# 4-hydroxy-tetrahydrodipicolinate synthase (dapA), Aggregatibacter aphrophilus

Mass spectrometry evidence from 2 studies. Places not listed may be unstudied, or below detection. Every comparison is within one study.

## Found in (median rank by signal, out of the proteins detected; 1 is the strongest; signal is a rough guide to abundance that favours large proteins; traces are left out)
• cultured cells: #140 of 1600 (1 study)

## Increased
• immortalized human gingival keratinocyte HGEK-16 cells | HK83 Δhcp vs wild-type HK83, both with A. actinomycetemcomitans JP2 | 5.4× (n=6)
• immortalized human gingival keratinocyte HGEK-16 cells | HK83 Δtle5 Δglh vs wild-type HK83, both with A. actinomycetemcomitans JP2 | 7.9× (n=6)